# CHI3L2 – Chitinase-3-like protein 2, Homo sapiens

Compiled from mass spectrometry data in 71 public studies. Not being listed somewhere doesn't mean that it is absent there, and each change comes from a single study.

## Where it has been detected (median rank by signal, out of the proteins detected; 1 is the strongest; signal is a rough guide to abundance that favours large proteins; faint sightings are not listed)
* tear fluid; rank 150 of 2400 (7 studies, 86 to 770)
* tear fluid and conjunctival cells; rank 140 of 1100 (1 study)
* stratum corneum; rank 620 of 3500 (1 study)
* sputum; rank 450 of 1800 (3 studies, 400 to 550)
* saliva; rank 330 of 780 (8 studies, middle half 180 to 360)
* NP/inner annulus fibrosus; rank 420 of 990 (1 study)
* synovial fluid; rank 320 of 490 (1 study)
* sweat; rank 470 of 920 (2 studies, 420 to 520)
* outer annulus fibrosus; rank 620 of 1500 (1 study)
* nucleus pulposus; rank 480 of 830 (1 study)
* cultured adipocytes; rank 1300 of 6000 (1 study)
* inner annulus fibrosus; rank 530 of 970 (1 study)
* cerebrospinal fluid; rank 580 of 1000 (13 studies, middle half 420 to 700)
* intervertebral disc; rank 780 of 1400 (1 study)
* bronchoalveolar lavage fluid; rank 1200 of 2000 (1 study)
* cartilage chondrocytes; rank 1500 of 3100 (1 study)
* Jurkat cells; rank 2300 of 6800 (9 studies, middle half 1900 to 4300)
* articular chondrocytes; rank 2500 of 7200 (1 study)
* cardiac organoids; rank 3100 of 6600 (1 study)
* PEER cells; rank 2300 of 3400 (1 study)
* HMy2.C1R cells; rank 3700 of 7700 (1 study)
* T-ALL cells; rank 4600 of 7500 (1 study)
* OCI-Ly1 cells; rank 5500 of 7900 (1 study)

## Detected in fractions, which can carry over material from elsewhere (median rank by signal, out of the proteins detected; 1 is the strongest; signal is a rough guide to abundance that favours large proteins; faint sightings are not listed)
* adipocytes, culture medium; rank 44 of 1600 (1 study)
* articular cartilage explants, culture medium; rank 36 of 460 (1 study)
* osteochondral explant culture medium, culture medium; rank 84 of 450 (1 study)

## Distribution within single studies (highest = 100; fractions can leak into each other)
* HCC1569 cells 100, HCC1187 cells 87, BT-549 cells 27, HCC70 cells 21, down to MCF7 cells 8
* HCC2157 cells 100, BT-549 cells 33, HCC1937 cells 32, MDA-MB-231 cells 28, down to MDA-MB-453 cells 22
* P12-ICHIKAWA cells 100, MOLT-14 cells 70, BE-13 cells 67, CCRF-SB cells 58, down to MHH-CALL-3 cells 3
* Jurkat cells 100, HepG2 cells 6, LNCaP cells 3

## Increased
* inflammatory cytokines (TNF-alpha, IL-6, sIL-6R) vs untreated — culture medium of human articular cartilage explants — 35x (n=3, technical repeats)
* cytokines plus injury vs untreated — culture medium of human articular cartilage explants — 28x (n=3, technical repeats)
* EBV infection (2 days) vs uninfected — primary B cells isolated from human peripheral blood and cultured — 3.5x (n=3)
* EBV infection (4 days) vs uninfected — primary B cells isolated from human peripheral blood and cultured — 7.6x (n=3)
* EBV infection (7 days) vs uninfected — primary B cells isolated from human peripheral blood and cultured — 11x (n=3)
* EBV infection (14 days) vs uninfected — primary B cells isolated from human peripheral blood and cultured — 10x (n=3)
* EBV infection (28 days) vs uninfected — primary B cells isolated from human peripheral blood and cultured — 5.5x (n=3)
* amyotrophic lateral sclerosis vs healthy controls, first visit — immunodepleted cerebrospinal fluid from adults — 2.3x (n=19)
* amyotrophic lateral sclerosis vs healthy controls, second visit — immunodepleted cerebrospinal fluid from adults — 2.2x (n=11)
* rosiglitazone vs solvent control — adipocytes differentiated in culture from stromal vascular fraction cells of human subcutaneous adipose tissue — quantified only in rosiglitazone (n=7)
* 1 month after non-surgical periodontal treatment vs before treatment — saliva of adults with stage III grade C periodontitis — 1.8x (n=10)
* 6 months after non-surgical periodontal treatment vs before treatment — saliva of adults with stage III grade C periodontitis — 2.1x (n=10)

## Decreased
* 0.1% blood spike-in vs no blood — cerebrospinal fluid from human donors — 3.3x (n=4)
* gefitinib-resistant HCC827/GR vs parental HCC827 — human HCC827 lung adenocarcinoma cells — quantified only in HCC827 parental (n=3)
* IFN-γ (24 h) vs no IFN-γ, both with negative control siRNA — human NCI-H1944 lung adenocarcinoma cells — 1.4x (n=3)
* IFN-γ (48 h) vs no IFN-γ, both with negative control siRNA — human NCI-H1944 lung adenocarcinoma cells — 1.8x (n=3)
* 10 µM TBBPA vs DMSO (8 days) — in vitro differentiated human SGBS adipocytes — 7.9x (n=4)
* 10 µM TCBPA vs DMSO (8 days) — in vitro differentiated human SGBS adipocytes — 4x (n=4)
* 2 days after wounding vs 1 day after wounding — full-thickness skin biopsies from leg wounds of healthy older adults — 1.4x (n=14)
* 7 days after wounding vs 1 day after wounding — full-thickness skin biopsies from leg wounds of healthy older adults — 1.6x (n=14)

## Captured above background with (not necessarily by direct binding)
* nanoparticle set B enrichment vs no nanoparticles — human cerebrospinal fluid peptides in the flow-through of mixed-mode anion exchange glycopeptide enrichment — 9.1x (n=2)

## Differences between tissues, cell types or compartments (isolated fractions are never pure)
* extracellular vesicles vs input CSF — Homo sapiens cerebrospinal fluid — 5.1x lower (n=2, technical repeats)